**Dmel\CG8298 Glycerol kinase in Drosophila melanogaster [Q7JY99]**

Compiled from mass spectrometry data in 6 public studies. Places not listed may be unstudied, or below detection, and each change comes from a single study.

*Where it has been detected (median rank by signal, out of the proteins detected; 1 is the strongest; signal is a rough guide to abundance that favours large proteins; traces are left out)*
testis [no. 2100 of 5700 (1 study)]
head [no. 2200 of 5100 (2 studies, 2100 to 2300)]
prepupa [no. 4500 of 6900 (1 study)]

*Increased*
dissected guts of adult female Drosophila melanogaster; P. entomophila infection (16 h) vs uninfected: 1.6× (n=5)

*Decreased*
indirect flight muscles of adult Drosophila melanogaster; salm knockdown vs wild type: 1.6× (n=2)